== Homo sapiens BTRC F-box/WD repeat-containing protein 1A ==

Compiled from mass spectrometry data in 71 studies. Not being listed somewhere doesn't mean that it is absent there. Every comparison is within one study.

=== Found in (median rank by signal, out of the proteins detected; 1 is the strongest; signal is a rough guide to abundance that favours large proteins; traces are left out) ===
- colon cancer cells; no. 2800 of 6100 (1 study)
- D283 Med cells; no. 3500 of 9600 (1 study)
- Flp-In T-REx 293 cells; no. 3600 of 8300 (1 study)
- fibroblasts (Homo sapiens with Human betaherpesvirus 5); no. 3300 of 6900 (1 study)
- Huh7 cells (Homo sapiens with SARS coronavirus); no. 3700 of 6500 (1 study)
- induced neurons; no. 4000 of 7600 (1 study)
- fibroblasts; no. 3800 of 6800 (1 study)
- induced pluripotent stem cells; no. 4100 of 7700 (2 studies, 4000 to 4300)
- hESC-derived organoids; no. 4100 of 7200 (1 study)
- Huh7 cells (Homo sapiens with MERS coronavirus); no. 4000 of 6900 (1 study)
- HEK293T cells; no. 4200 of 7500 (8 studies, middle half 3400 to 5000)
- Huh7 cells; no. 4100 of 6900 (1 study)
- NCI-H292 cells; no. 3900 of 6000 (1 study)
- K029A cells; no. 4000 of 6300 (1 study)
- BT-549 cells; no. 4400 of 7500 (1 study)
- trophectoderm-like cells; no. 4800 of 8600 (1 study)
- germinal vesicle oocytes; no. 4200 of 6000 (1 study)
- HAP1 cells; no. 5100 of 9000 (2 studies)
- HEK293 cells; no. 4600 of 7100 (3 studies, 4600 to 7200)
- HEK293 Flp-In cells; no. 5200 of 8400 (1 study)
- HepG2 cells; no. 5200 of 8200 (1 study)
- K562 cells; no. 5300 of 7900 (2 studies, 5200 to 5400)
- MCF10A cells; no. 5400 of 7800 (2 studies, 4300 to 6500)
- HMC3 cells; no. 5600 of 8200 (1 study)
- U2OS cells; no. 6000 of 9300 (2 studies)
- HCT116 cells; no. 7100 of 11000 (1 study)
- 1321N1 cells; no. 7400 of 11000 (1 study)

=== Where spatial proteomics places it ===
- nucleus; NCI-H727 cells

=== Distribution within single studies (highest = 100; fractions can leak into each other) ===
- CAL-51 cells 100, MDA-MB-157 cells 82, T47D cells 70, HCC38 cells 59, down to BT-20 cells 48
- A3 cells 100, Jurkat cells 69, PEER cells 56, TANOUE cells 53, down to COG-LL-319h cells 21

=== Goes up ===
- human HEK293T cells; MLN4924 (2 µM, 24 h) vs DMSO: 2.4× (n=3)
- human HEK293T cells; MG132 vs DMSO in complete medium: 1.6× (n=4)
- human HEK293T cells; MLN4924 vs DMSO in complete medium: 3.3× (n=4)
- human HEK293T cells; MLN4924 vs DMSO in cysteine-free medium: 2.3× (n=4)
- human HT-1080 cells; NCGC-6782 (1 µM, 24 h) vs DMSO: 3.3× (n=4)
- proliferative early-passage human IMR90 lung fibroblasts; Inflachromene (5 days) vs untreated: quantified only in Inflachromene (n=3)
- human IMR90 lung fibroblasts; 8 uM Bortezomib (4 h) vs untreated, proliferative cells: 1.7× (n=4)
- human IMR90 lung fibroblasts; 8 uM Bortezomib (4 h) vs untreated, senescent cells: 1.6× (n=4)
- in vitro differentiated human SGBS adipocytes; 10 µM TBBPS vs DMSO (8 days): quantified only in TBBPS 10 µM 8d (n=4)
- human TOV-112D ovarian cancer cells treated with transfection reagent; tRNALeu(TAA) transfection vs no tRNA, both with 100 nM camptothecin: 2.2× (n=3)

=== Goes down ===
- human A431 epidermoid carcinoma cells; gefitinib (48 h) vs untreated, both with control siRNA: 1.3× (n=3)
- human HCT-116 colon cancer cells; CB039 (24 h) vs DMSO: 3.1× (n=4)
- human HCT-116 colon cancer cells; CB093 (24 h) vs DMSO: 1.7× (n=4)
- human HEK293 cells; COX6B1 knockout vs wild type: 2.4× (n=3)
- human HEK293 wild-type cells; hypoxia (1% O2, 1 week) vs normoxia (21% O2): 1.8× (n=3)
- human HepG2 hepatoma cells; diclofenac vs DMSO vehicle: 2.5× (n=3)
- human HT29 colorectal cancer cells; PHD2 and GSTP1 double knockout vs control: 1.9× (n=3)
- H9 human embryonic stem cells differentiating into induced neurons by NGN2 induction; day 8 vs day 0 of neuronal differentiation: 1.4× (n=2)
- H9 human embryonic stem cells differentiating into induced neurons by NGN2 induction; day 10 vs day 0 of neuronal differentiation: 1.3× (n=2)
- H9 human embryonic stem cells differentiating into induced neurons by NGN2 induction; day 12 vs day 0 of neuronal differentiation: 1.3× (n=2)
- human MDA-MB-231 breast cancer cells; palbociclib (7 days) vs DMSO, in serum-containing medium: 1.4× (n=2)
- human MDA-MB-231 breast cancer cells; WEHI-092 (6 h) vs DMSO: 1.7× (n=5)
- human primary myoblasts from quadriceps muscle; Zika virus Pf13 (48 h) vs mock-infected: quantified only in Mock 48 h (n=3)
- human NCI-H1944 lung adenocarcinoma cells; IFN-γ (24 h) vs no IFN-γ, both with PTP4A1 siRNA: 1.4× (n=3)
- human PANC-1 pancreatic cancer cells; RMC-7977 (168 h) vs DMSO: 1.7× (n=3)
- human PaTu-8902 pancreatic cancer cells; 500 nM brequinar (7 days) vs DMSO: 1.4× (n=3)
- human PaTu-8902 pancreatic cancer cells; 5 uM brequinar (7 days) vs DMSO: 1.5× (n=3)
- human PaTu-8988T pancreatic cancer cells; 5 uM brequinar (24 h) vs DMSO: 2.3× (n=3)
- human SW620 colorectal adenocarcinoma cells vs human SW480 colorectal adenocarcinoma cells; SW620 vs SW480 cells: 1.5× (n=3)

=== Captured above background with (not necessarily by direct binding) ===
- GFP pull-downs from human cells; full-length MKLP2-GFP pull-down vs GFP alone: quantified only in MKLP2 full-length (n=3)
- affinity pull-downs from human HEK293 cells; FNIP2 pull-down vs empty vector: quantified only in FNIP2 bait (n=3)
- APEX2 proximity-labelling streptavidin pull-downs from human HEK293 Flp-In T-REx cells; APEX2-ULK1 vs APEX2 alone, both with non-targeting siRNA: 4.4× (n=3)
- APEX2 proximity-labelling streptavidin pull-downs from human HEK293 Flp-In T-REx cells; APEX2-ULK1 vs APEX2 alone, both with FIP200 siRNA: 4.1× (n=3)
- anti-GFP pull-downs from human HEK293 cells; GFP-NRBP1 pull-down vs wild-type cells (no GFP), both treated with 0.5 M sorbitol for 30 min: 3.5× (n=5, technical repeats)
- GFP-Trap pull-downs from human HEK293 cells overexpressing EGFP-tagged constructs; EGFP-MAST1 truncation mast27 pull-down vs EGFP alone: quantified only in MAST1 trunc 27 (n=3)
- GFP-Trap pull-downs from human HEK293 cells overexpressing EGFP-tagged constructs; EGFP-MAST1 truncation mast116 pull-down vs EGFP alone: quantified only in MAST1 trunc 116 (n=3)
- GFP-Trap pull-downs from human HEK293 cells overexpressing EGFP-tagged constructs; EGFP-MAST1 truncation mast168 pull-down vs EGFP alone: quantified only in MAST1 trunc 168 (n=3)
- endogenous immunopurifications from human HEK293A cells; YAP1 antibody IP in parental cells vs YAP1 antibody IP in YAP1 knockout cells: quantified only in YAP1 IP (n=3)
- streptavidin-bead pull-downs from human HEK293T cell lysate; nucleosome pull-down vs empty beads: 10× (n=3)
- streptavidin-bead pull-downs from human HEK293T cell lysate; chromatosome (unmodified H1.2) pull-down vs empty beads: 8.6× (n=3)
- anti-HA pull-downs from human HEK293T cells transiently expressing HA-tagged proteins; HA-PRRC2B long pull-down vs HA-mCherry control: quantified only in PRRC2B long (n=4)
- Strep-Tactin pull-downs from human HEK293T cells; AKAP2 pull-down vs empty vector pull-down: quantified only in AKAP2 bait (n=3)
- anti-FLAG pull-downs from human umbilical vein endothelial cells (HUVECs) transduced with adenovirus; FLAG-TAZ S89A pull-down vs GFP control pull-down: 13× (n=3)
- anti-GFP pull-downs from human MDA-MB-231 breast cancer cells stably expressing GFP or GFP-PRICKLE1; GFP-PRICKLE1 pull-down vs GFP alone: quantified only in GFP-PRICKLE1 (n=2)
- APEX2 proximity-labelling streptavidin pull-downs from human U2OS Flp-In T-REx cells expressing mitochondria-anchored FRB-FIS1; APEX2-ULK1 wild type vs APEX2 alone, both tethered to mitochondria: 4.4× (n=3)

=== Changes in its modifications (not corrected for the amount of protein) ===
- S127 phosphorylation (Q9Y297): human BL-2 Burkitt lymphoma cells; 30 min anti-IgM stimulation vs unstimulated, both with DMSO solvent: 3× higher (n=2)
- S127 phosphorylation (Q9Y297): human coronary artery endothelial cells in culture; VEGFA (15 min) vs untreated: quantified only in VEGFA 15 min (n=4)
- S127 phosphorylation (Q9Y297): human D425 medulloblastoma cells; bFGF (50 ng/ml, 5 min) vs PBS, both with DMSO pretreatment: 1.4× higher (n=3)
- S127 phosphorylation (Q9Y297): human NCI-H358 lung cancer cells; MRTX1257 (24 h) vs DMSO: 3.6× lower (n=4)
- S127 phosphorylation (Q9Y297): human HEK293 cells; 14H SGK inhibitor vs DMSO, both with IGF1: 1.7× higher (n=3)
- S127 phosphorylation (Q9Y297): human Jurkat T cells; activation for 15 min vs unstimulated: 2.8× higher (n=3)
- S127 phosphorylation (Q9Y297): human Jurkat T cells; activation for 18 h vs unstimulated: 2× higher (n=3)
- S127 phosphorylation (Q9Y297): human MIA PaCa-2 pancreatic cancer cells; MRTX1257 (24 h) vs DMSO: 2× lower (n=4)
- S127 phosphorylation (Q9Y297): human OVCAR5 ovarian cancer cells; cisplatin for 24 h vs untreated, V5-CT45 cells: 4.4× lower (n=4)
- S127 phosphorylation (Q9Y297): human SW-480 colorectal adenocarcinoma cells; LB-100 (4 µM, 12 h) vs untreated: 1.6× higher (n=4)
- S284 phosphorylation (Q9Y297): human BT-474 cells; 10% serum (10 min) vs untreated: 110× higher (n=4)
- S292 phosphorylation (Q9Y297): human BT-474 cells; 10% serum (10 min) vs untreated: 13× higher (n=4)